== Alcohol dehydrogenase 6 (ADH6) in Homo sapiens [P28332] ==

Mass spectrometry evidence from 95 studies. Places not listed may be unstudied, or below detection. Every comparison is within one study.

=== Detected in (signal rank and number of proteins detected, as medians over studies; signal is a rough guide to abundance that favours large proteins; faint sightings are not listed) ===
* hepatocytes — no. 75 of 3500 (7 studies, 57 to 180)
* primary hepatocytes — no. 100 of 4900 (3 studies, 59 to 230)
* liver — no. 120 of 4700 (21 studies, middle half 92 to 190)
* hepatocyte spheroids — no. 180 of 3200 (3 studies, 110 to 220)
* metastatic pancreatic ductal adenocarcinoma tumor — no. 320 of 7000 (1 study)
* bile — no. 230 of 2000 (2 studies, 210 to 250)
* liver microtissues — no. 260 of 1300 (1 study)
* liver perfusate — no. 110 of 170 (1 study)
* kidney cortex — no. 690 of 4600 (2 studies, 650 to 730)
* kidney tubulointerstitium — no. 880 of 6800 (1 study)
* dermal interstitial fluid — no. 380 of 1300 (1 study)
* jejunal enterocytes — no. 850 of 6200 (1 study)
* liver spheroids — no. 810 of 3700 (2 studies, 600 to 1000)
* appendix — no. 620 of 2000 (1 study)
* blood — no. 430 of 950 (1 study)
* HepAD38 cells — no. 1000 of 4400 (1 study)
* intestine — no. 730 of 2200 (1 study)
* kidney tubules — no. 1100 of 5000 (1 study)
* HepaRG cells — no. 760 of 2200 (3 studies, 530 to 840)
* kidney — no. 980 of 3200 (7 studies, 590 to 1600)
* HepG2 cells — no. 1600 of 6700 (17 studies, middle half 1200 to 1700)
* jejunal mucosa — no. 1700 of 6400 (1 study)
* liver metastasis — no. 1800 of 7000 (1 study)
* tubulointerstitium — no. 830 of 1300 (1 study)
* urine — no. 1300 of 2100 (2 studies, 1200 to 1300)
* H1944 cells — no. 1400 of 2700 (1 study)
* pancreas — no. 2300 of 6200 (1 study)
* C3A cells — no. 1700 of 3400 (1 study)
* ileum — no. 2000 of 3500 (1 study)
* colon goblet cells — no. 2900 of 6800 (1 study)
* SW1463 cells — no. 3300 of 8600 (1 study)
* transplanted colon organoids — no. 2700 of 4700 (1 study)
* T cells — no. 2700 of 4400 (1 study)
* Huh7 cells — no. 4000 of 8200 (3 studies, 2700 to 6100)
* Caco-2 cells — no. 3200 of 5200 (1 study)
* Huh7 cells (Homo sapiens with SARS coronavirus) — no. 3700 of 6500 (1 study)
* bile duct — no. 3200 of 4600 (1 study)
* Huh7 cells (Homo sapiens with MERS coronavirus) — no. 4400 of 6900 (1 study)
* colon organoids — no. 4700 of 7500 (1 study)
* pancreatic neuroendocrine neoplasm — no. 4800 of 7000 (1 study)
* HCT116 cells — no. 7000 of 11000 (1 study)

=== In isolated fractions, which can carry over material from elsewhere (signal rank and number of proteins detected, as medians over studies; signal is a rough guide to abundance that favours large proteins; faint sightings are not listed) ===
* primary hepatocytes, culture medium — no. 37 of 870 (1 study)
* liver, S9 fraction — no. 44 of 850 (1 study)
* liver, RIPA-insoluble fraction — no. 86 of 1600 (1 study)
* liver, low-speed pellet — no. 140 of 3600 (1 study)
* liver, RIPA-soluble fraction — no. 140 of 2200 (1 study)
* liver, microsomes — no. 280 of 3800 (1 study)

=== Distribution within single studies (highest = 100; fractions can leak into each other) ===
* hepatocytes 100, Kupffer cells 2
* HepG2 cells 100, HuH-1 cells 80, PLC/PRF/5 cells 78, Huh7 cells 26, down to HuH-6 cells 9
* HepG2 cells 100, U2OS cells 1, GAMG cells 1, Jurkat cells 1, down to A549 cells 1
* HepG2 cells 100, HuH-1 cells 81, PLC/PRF/5 cells 78, Huh7 cells 26, down to Huh-6 cells 9

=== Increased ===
* differentiated epithelial cells of human colon organoids grown in vitro vs stem cells of human colon organoids grown in vitro; differentiated cells vs stem cells: 1.5× (n=3)
* human H1944 lung adenocarcinoma cells grown after hormone deprivation; hydrocortisone (2.75 µM, 48 h) vs vehicle: 2.9× (n=3)
* human jejunal enteroids derived from adult stem cells; basal-out suspension culture vs Matrigel culture, both in differentiation medium for 6 days: 14× (n=4)
* fresh-frozen tumour tissue from patients with liver or bile duct cancers; hepatocellular carcinoma vs intrahepatic cholangiocarcinoma on normal liver: 6.4× (n=6)

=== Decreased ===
* human A549 lung adenocarcinoma cells; bleomycin (60 ug/mL, 72 h) vs DMSO control: 1.6× (n=5)
* human A549 lung carcinoma cells; cisplatin vs dimethylformamide vehicle: 2.1× (n=5)
* human C3A hepatocellular carcinoma cells; 3D culture vs 2D culture: 1.8× (n=3)
* differentiated human HepaRG hepatocyte-like cells; low-dose deoxynivalenol vs DMSO vehicle: 1.8× (n=4)
* differentiated human HepaRG hepatocyte-like cells; middle-dose deoxynivalenol vs DMSO vehicle: 2× (n=4)
* differentiated human HepaRG hepatocyte-like cells; high-dose deoxynivalenol vs DMSO vehicle: 3.4× (n=4)
* 3D spheroids of primary human hepatocytes; two weeks vs one week in culture, untreated: 1.6× (n=3)
* 3D spheroids of primary human hepatocytes; serum-free substitute vs fetal bovine serum at seeding, 1 week culture: 1.9× (n=4)
* human Huh7 hepatoma cells; MERS-CoV infection (24 h) vs mock: 1.4× (n=3)
* adjacent non-tumour kidney tissue from patients with chromophobe renal cell carcinoma; chromophobe renal cell carcinoma tumour vs adjacent healthy kidney tissue: quantified only in healthy kidney (n=10)
* liver tissue from patients with hepatocellular carcinoma; hepatocellular carcinoma tumor vs adjacent non-tumor tissue: 8.5× (n=124)
* liver tissue of hepatocellular carcinoma patients; hepatocellular carcinoma tumor vs matched adjacent non-tumor tissue: 9.4× (n=8)
* formalin-fixed paraffin-embedded liver tissue from patients with hepatocellular carcinoma; lymphocyte-rich hepatocellular carcinoma vs adjacent normal tissue: 2.9× (n=13)
* immune cell-depleted cell pellets (tumor, hepatocyte and stromal cells) from liver tissue of patients with hepatocellular carcinoma; hepatocellular carcinoma tumor vs adjacent non-tumorous liver: 3.9× (n=29)
* RIPA-soluble protein fraction of human liver tissue; severe alcohol-related hepatitis vs healthy liver: 16× (n=11)
* RIPA-soluble protein fraction of human liver tissue; alcohol-related cirrhosis vs healthy liver: 4.8× (n=11)
* RIPA-soluble protein fraction of human liver tissue; severe alcohol-related hepatitis vs alcohol-related cirrhosis: 3.1× (n=12)
* RIPA-insoluble protein fraction of human liver tissue; severe alcohol-related hepatitis vs healthy liver: 11× (n=11)
* RIPA-insoluble protein fraction of human liver tissue; severe alcohol-related hepatitis vs alcohol-related cirrhosis: 2.6× (n=11)
* early-stage non-small cell lung cancer tumours; squamous cell carcinoma vs adenocarcinoma: 1.8× (n=32)
* human UM-Chor1 chordoma cells expressing Cas9; TBXT-inhibiting DARPin D4 vs control DARPin E3_5, both with non-targeting sgRNA: 1.7× (n=3)

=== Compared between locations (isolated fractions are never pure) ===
* Homo sapiens; hepatic stellate cells vs hepatocytes: quantified only in Hepatocytes (n=3)
* Homo sapiens; HepG2 cells vs PH5CH hepatocytes: 9.1× higher (n=3)
* Homo sapiens; liver sinusoidal endothelial cells vs hepatocytes: quantified only in Hepatocytes (n=3)